**Protein composition of middle cerebral arteries from young mice [1-537 of 1075]**

Middle cerebral arteries, the main vessels supplying the lateral cerebral cortex, were dissected from young mice and analysed whole by label-free mass spectrometry. The study set out to chart how the vascular proteome changes with age in cerebral and mesenteric resistance arteries, and this sample represents the young cerebral vessel.

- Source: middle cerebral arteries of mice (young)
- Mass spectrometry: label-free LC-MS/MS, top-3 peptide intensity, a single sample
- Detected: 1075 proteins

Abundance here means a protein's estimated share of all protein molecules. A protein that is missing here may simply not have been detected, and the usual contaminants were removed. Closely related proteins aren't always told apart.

Hba: 19000 ppm; Flna: 14000 ppm; Alb: 13000 ppm; Hbb-b1: 12000 ppm; Tagln: 12000 ppm; Actn1: 12000 ppm; Tln1: 12000 ppm; Acta2: 11000 ppm; Csrp1: 11000 ppm; Myh11: 11000 ppm.
Vim: 11000 ppm; Vcl: 9300 ppm; Gapdh: 9100 ppm; Actn4: 8400 ppm; Cavin1: 8300 ppm; Hspg2: 8000 ppm; Lmna: 7200 ppm; Fbln5: 7200 ppm; Atp5f1b: 7100 ppm; Sorbs2: 7100 ppm.
Atp5f1a: 6600 ppm; Myl6: 6300 ppm; Lamb2: 6200 ppm; H4c1: 6000 ppm; Cap1: 5900 ppm; Ckb: 5700 ppm; Lama5: 5600 ppm; Ywhaz: 5500 ppm; Lamc1: 5300 ppm; Crip1: 5200 ppm.
H2bc9: 5000 ppm; H2bc4: 5000 ppm; H2bc12: 5000 ppm; H2bc7: 5000 ppm; Gpi: 4900 ppm; Col4a1: 4800 ppm; Mdh2: 4700 ppm; Tf: 4600 ppm; Hspd1: 4400 ppm; Anxa6: 4400 ppm.
Lgals1: 4300 ppm; Serpinh1: 4300 ppm; Aoc3: 4300 ppm; Fgg: 4300 ppm; Prdx1: 4300 ppm; Anxa5: 4200 ppm; Sod1: 4100 ppm; Tpr: 4100 ppm; Mylk: 4000 ppm; Tpm1: 4000 ppm.
Ahsg: 3900 ppm; Csrp2: 3800 ppm; Col4a2: 3800 ppm; Prelp: 3700 ppm; Col6a1: 3700 ppm; Hspa8: 3700 ppm; Fn1: 3700 ppm; Crip2: 3500 ppm; Smtn: 3500 ppm; Rps27a: 3400 ppm.
Ptgis: 3300 ppm; Tgm2: 3300 ppm; Cnn1: 3300 ppm; Tpi1: 3300 ppm; Col1a1: 3200 ppm; Ca2: 3200 ppm; Des: 3200 ppm; Pdia3: 3200 ppm; Gsn: 3100 ppm; Aldh2: 3100 ppm.
Wdr1: 3100 ppm; Pdlim1: 3000 ppm; Sf3b3: 3000 ppm; Pdlim5: 3000 ppm; Pgm5: 3000 ppm; Eef1a1: 2900 ppm; Lpp: 2900 ppm; Sptan1: 2800 ppm; Idh2: 2800 ppm; Ywhab: 2700 ppm.
Cfl1: 2700 ppm; Etfa: 2700 ppm; Fermt2: 2600 ppm; Myl9: 2600 ppm; Col12a1: 2600 ppm; Apoa2: 2600 ppm; Tinagl1: 2600 ppm; Atp1a2: 2500 ppm; Uqcrc2: 2500 ppm; Hnrnpa2b1: 2500 ppm.
Ltbp4: 2500 ppm; Vdac3: 2500 ppm; Bgn: 2400 ppm; Ppp2r1a: 2400 ppm; Msn: 2400 ppm; Dync1h1: 2400 ppm; Cox6b1: 2400 ppm; Pfn1: 2300 ppm; Pdlim7: 2300 ppm; Arpc4: 2300 ppm.
Ywhag: 2300 ppm; Lox: 2300 ppm; Apoa1: 2200 ppm; Anxa2: 2200 ppm; Ywhae: 2200 ppm; Fga: 2200 ppm; Ppia: 2200 ppm; Cav1: 2200 ppm; Myh9: 2200 ppm; Eln: 2200 ppm.
Pgk1: 2100 ppm; Flnb: 2100 ppm; Eno1: 2100 ppm; Rras: 2100 ppm; Sptbn1: 2100 ppm; Fbn1: 2100 ppm; Acat1: 2000 ppm; Cs: 2000 ppm; Itgb5: 2000 ppm; Cltc: 2000 ppm.
Itga1: 1900 ppm; Ehd2: 1900 ppm; Mfge8: 1900 ppm; Idh3a: 1900 ppm; Prdx5: 1900 ppm; Mcam: 1900 ppm; Mif: 1900 ppm; Tagln2: 1800 ppm; Gdi2: 1800 ppm; Aco2: 1800 ppm.
Pzp: 1800 ppm; Pgam1: 1800 ppm; Slmap: 1800 ppm; Pkm: 1800 ppm; Immt: 1700 ppm; Ywhaq: 1700 ppm; Ppp1r12a: 1700 ppm; Nid1: 1700 ppm; Vdac1: 1700 ppm; Bcam: 1700 ppm.
Myo1c: 1700 ppm; Sfxn3: 1700 ppm; Nme2: 1600 ppm; Dstn: 1600 ppm; P4hb: 1600 ppm; Ywhah: 1600 ppm; Tkt: 1600 ppm; Tns2: 1600 ppm; Kpnb1: 1600 ppm; Col1a2: 1600 ppm.
Anxa1: 1600 ppm; Vcp: 1500 ppm; Vdac2: 1500 ppm; Cand1: 1500 ppm; Aldoa: 1500 ppm; Rsu1: 1500 ppm; Calr: 1500 ppm; Sorbs1: 1500 ppm; Acadm: 1500 ppm; Esyt1: 1500 ppm.
Tubb5: 1400 ppm; Cnn2: 1400 ppm; Efemp2: 1400 ppm; Hk1: 1400 ppm; Dpysl2: 1400 ppm; Rab11b: 1400 ppm; Hadh: 1400 ppm; Acadl: 1400 ppm; H1-0: 1400 ppm; Septin2: 1400 ppm.
Mapre1: 1400 ppm; Arhgdia: 1400 ppm; Lama4: 1400 ppm; Lum: 1400 ppm; Serpina3k: 1400 ppm; Cyb5r3: 1400 ppm; Naca: 1400 ppm; Prdx2: 1300 ppm; Pgd: 1300 ppm; Tgfb1i1: 1300 ppm.
Psap: 1300 ppm; Palld: 1300 ppm; Hpx: 1300 ppm; Tcp1: 1300 ppm; Hnrnpk: 1300 ppm; Hspb1: 1300 ppm; Cox6a1: 1300 ppm; Capza2: 1300 ppm; Itga7: 1300 ppm; Echs1: 1300 ppm.
Park7: 1300 ppm; Anxa11: 1300 ppm; Hsp90ab1: 1300 ppm; Cavin2: 1300 ppm; Lmod1: 1300 ppm; Dpysl3: 1300 ppm; Col6a2: 1300 ppm; Ldha: 1300 ppm; Ckap4: 1200 ppm; Atl3: 1200 ppm.
Macf1: 1200 ppm; Gnb1: 1200 ppm; Fh: 1200 ppm; Dbi: 1200 ppm; Isoc2a: 1200 ppm; Mtch2: 1200 ppm; Gnai2: 1200 ppm; Pdlim3: 1200 ppm; Ppp1r14a: 1200 ppm; Ndrg1: 1200 ppm.
Hadha: 1200 ppm; Atp2a2: 1200 ppm; Fhl1: 1200 ppm; Atp5pd: 1200 ppm; Eef2: 1100 ppm; Grn: 1100 ppm; Glud1: 1100 ppm; Actr3: 1100 ppm; Fbln2: 1100 ppm; Pgls: 1100 ppm.
Serpina1b: 1100 ppm; Mug1: 1100 ppm; Rpn1: 1100 ppm; Arpc2: 1100 ppm; Got2: 1100 ppm; Anxa3: 1100 ppm; Akr1b1: 1100 ppm; Fis1: 1100 ppm; Ogdh: 1100 ppm; Hsp90aa1: 1100 ppm.
Mdh1: 1100 ppm; Agrn: 1100 ppm; Calm3: 1100 ppm; Calm1: 1100 ppm; Calm2: 1100 ppm; Gstp1: 1100 ppm; Rpn2: 1000 ppm; Hmgb1: 1000 ppm; Sh3bgrl: 1000 ppm; Nid2: 1000 ppm.
Dusp3: 1000 ppm; Serpinb6: 1000 ppm; Uba1: 1000 ppm; Rcn1: 1000 ppm; Tpm4: 1000 ppm; Hsp90b1: 1000 ppm; Acaa2: 990 ppm; Anpep: 990 ppm; Iqgap1: 990 ppm; Plec: 990 ppm.
Abat: 970 ppm; Eef1g: 960 ppm; Gc: 960 ppm; Loxl1: 960 ppm; Rnh1: 960 ppm; Anxa7: 950 ppm; Lmnb1: 950 ppm; Emilin1: 940 ppm; Dlat: 930 ppm; Psme2: 920 ppm.
Dnm1l: 920 ppm; Banf1: 920 ppm; Eef1d: 920 ppm; Actr2: 910 ppm; Rpl17: 910 ppm; Cct7: 910 ppm; Coro1c: 910 ppm; Arpc1b: 900 ppm; Maoa: 900 ppm; Synpo2: 890 ppm.
Rtn4: 880 ppm; Vat1: 880 ppm; Parva: 880 ppm; Tpm2: 880 ppm; S100a10: 870 ppm; Cacna2d1: 860 ppm; Ctsb: 860 ppm; Susd2: 860 ppm; Hspa9: 850 ppm; Ldb3: 850 ppm.
Cox5a: 850 ppm; Ilk: 850 ppm; Hdlbp: 850 ppm; Rps20: 840 ppm; Oat: 840 ppm; Tufm: 840 ppm; Aldh1a1: 840 ppm; Gstm2: 830 ppm; Pygm: 830 ppm; Ddx39b: 830 ppm.
Ttr: 830 ppm; Rpl4: 830 ppm; Pygb: 820 ppm; Septin7: 820 ppm; Txn: 810 ppm; Vwf: 810 ppm; Endod1: 810 ppm; Nherf2: 810 ppm; Prdx4: 810 ppm; Col18a1: 800 ppm.
Npm1: 800 ppm; Cct5: 790 ppm; Rpsa: 790 ppm; Col14a1: 790 ppm; Ephx1: 790 ppm; Pls3: 780 ppm; Erp44: 780 ppm; Zyx: 770 ppm; Pdha1: 750 ppm; Pfkp: 750 ppm.
Slc25a3: 740 ppm; Map4: 740 ppm; Rplp2: 740 ppm; Acly: 730 ppm; Cct2: 730 ppm; Pdxk: 720 ppm; Clu: 720 ppm; Itgb1: 710 ppm; Ola1: 710 ppm; Rplp0: 710 ppm.
Vtn: 710 ppm; Tmem43: 700 ppm; Prdx6: 700 ppm; Rpl23: 700 ppm; Tgfbi: 690 ppm; Flot1: 690 ppm; Cd151: 680 ppm; Dctn2: 680 ppm; Hip1: 680 ppm; Cav2: 670 ppm.
Ak1: 670 ppm; Oxct1: 660 ppm; Rpl12: 660 ppm; Entpd1: 660 ppm; Eloc: 660 ppm; Uggt1: 660 ppm; Ighm: 650 ppm; Itpr1: 650 ppm; Cspg4: 650 ppm; Kif5b: 650 ppm.
Canx: 650 ppm; Cat: 650 ppm; Atp1b3: 650 ppm; Cct8: 650 ppm; Usp5: 650 ppm; Cct3: 650 ppm; Pdcd6ip: 650 ppm; Eci1: 650 ppm; Mtpn: 640 ppm; Vcam1: 640 ppm.
Ppa2: 640 ppm; Myh10: 640 ppm; Rps7: 630 ppm; Stip1: 630 ppm; Eea1: 630 ppm; Rps19: 630 ppm; Ak3: 630 ppm; Hsd17b11: 620 ppm; Ctnna1: 620 ppm; Ddx3x: 620 ppm.
Ncl: 620 ppm; Rdx: 610 ppm; Hint1: 610 ppm; Tppp3: 600 ppm; Rps4x: 600 ppm; Ran: 600 ppm; Pdhb: 600 ppm; Pdia6: 600 ppm; Suclg2: 600 ppm; Psma6: 590 ppm.
Clic4: 590 ppm; Atp5mg: 590 ppm; Ganab: 590 ppm; Comt: 590 ppm; Gpd2: 580 ppm; Ace: 580 ppm; Ppp1r12b: 580 ppm; Gbp2: 580 ppm; Ppp1r12c: 580 ppm; Myof: 580 ppm.
S100a11: 580 ppm; Ptbp1: 570 ppm; Pecam1: 570 ppm; Capn2: 570 ppm; Aldh9a1: 570 ppm; Ppp1r7: 570 ppm; Ndufa8: 560 ppm; Sdha: 560 ppm; Htra1: 560 ppm; Atp5po: 560 ppm.
Tpt1: 550 ppm; Fkbp1a: 550 ppm; Slc25a24: 550 ppm; Col5a2: 550 ppm; Rpl21: 550 ppm; Dcn: 550 ppm; C3: 550 ppm; Abracl: 550 ppm; Ctsd: 540 ppm; Mccc1: 540 ppm.
Ap2b1: 540 ppm; Efemp1: 540 ppm; Sncg: 530 ppm; Slc3a2: 530 ppm; Serpinc1: 520 ppm; Sfpq: 520 ppm; Gstm1: 520 ppm; Hspa2: 520 ppm; Hp1bp3: 520 ppm; Rab5b: 520 ppm.
Ahcy: 520 ppm; Eif5a: 520 ppm; Nsfl1c: 510 ppm; Cobll1: 510 ppm; Slc25a12: 510 ppm; Tln2: 500 ppm; Ddah2: 500 ppm; Dmd: 500 ppm; Rbbp9: 500 ppm; Mtap: 490 ppm.
Pcbp1: 490 ppm; Rrbp1: 490 ppm; Rps6: 490 ppm; Cfl2: 490 ppm; Cpt1a: 490 ppm; Rpl15: 490 ppm; Chmp4b: 490 ppm; Ndufa9: 490 ppm; Ehd4: 490 ppm; Synpo: 490 ppm.
Pebp1: 480 ppm; Vps35: 480 ppm; Bpnt1: 480 ppm; Cdc42: 480 ppm; Got1: 480 ppm; Vwa5a: 470 ppm; Cdh13: 470 ppm; Tjp1: 470 ppm; Mmrn2: 470 ppm; Aldh4a1: 470 ppm.
Kank2: 470 ppm; Myl4: 470 ppm; Suclg1: 470 ppm; Copb2: 470 ppm; Pdcd6: 470 ppm; Mbp: 470 ppm; Hspa4: 460 ppm; Sbspon: 460 ppm; Hp: 460 ppm; Lamb1: 460 ppm.
Ppib: 460 ppm; Synm: 460 ppm; Anxa4: 460 ppm; Hyou1: 460 ppm; Atp5pb: 460 ppm; Serpina1e: 460 ppm; Psme1: 460 ppm; Ddx1: 460 ppm; Matr3: 460 ppm; Ca1: 460 ppm.
Rpl18: 450 ppm; Arhgap1: 450 ppm; Lima1: 450 ppm; Rpl6: 450 ppm; Stom: 450 ppm; Clic1: 450 ppm; Sod2: 450 ppm; Rab21: 450 ppm; Itga3: 440 ppm; St13: 440 ppm.
Rps27: 440 ppm; Gpx1: 440 ppm; Atox1: 440 ppm; Samhd1: 440 ppm; Sec23a: 440 ppm; Dnm2: 440 ppm; Psmb5: 440 ppm; Spr: 440 ppm; Slc25a4: 440 ppm; Prkg1: 440 ppm.
Fasn: 440 ppm; Erh: 440 ppm; Rab14: 440 ppm; Acsf2: 440 ppm; Entpd2: 440 ppm; Alcam: 440 ppm; Hibadh: 430 ppm; Dld: 430 ppm; Hspa5: 430 ppm; Cd34: 430 ppm.
Rps3a: 430 ppm; Cap2: 430 ppm; Rps8: 430 ppm; Nono: 430 ppm; Taldo1: 430 ppm; Rpl5: 430 ppm; Ogn: 430 ppm; Macroh2a1: 430 ppm; Hnrnpm: 430 ppm; Esyt2: 420 ppm.
Sar1a: 420 ppm; Pfkm: 420 ppm; Rab10: 420 ppm; Map1b: 420 ppm; Mvp: 420 ppm; Pdia4: 410 ppm; Atp2b4: 410 ppm; Rps17: 410 ppm; Cd47: 410 ppm; Ptges3: 410 ppm.
Fblim1: 410 ppm; Ndufb10: 410 ppm; Dnajb4: 410 ppm; Akr1a1: 410 ppm; Picalm: 410 ppm; Lims1: 410 ppm; Iars2: 400 ppm; Gdi1: 400 ppm; Adk: 400 ppm; Igfbp7: 400 ppm.
Ank1: 400 ppm; Cbr1: 390 ppm; Hsd17b10: 390 ppm; Atp5f1c: 390 ppm; Mecp2: 390 ppm; Apmap: 390 ppm; Gucy1b1: 390 ppm; Cd9: 390 ppm; Phb1: 390 ppm; Pcca: 390 ppm.
Ddt: 380 ppm; Enpp1: 380 ppm; Itih4: 380 ppm; Pgm1: 380 ppm; Hnrnpa1: 380 ppm; Pcmt1: 380 ppm; Nedd4: 380 ppm.

Smooth muscle contractile and adhesion proteins such as myosin-11, smooth muscle actin, transgelin, filamin-A, talin-1 and vinculin rank near the top, alongside basement membrane components such as perlecan, laminins and collagen IV. Hemoglobin, albumin, transferrin and fibrinogen are also prominent, reflecting blood left in the vessel lumen.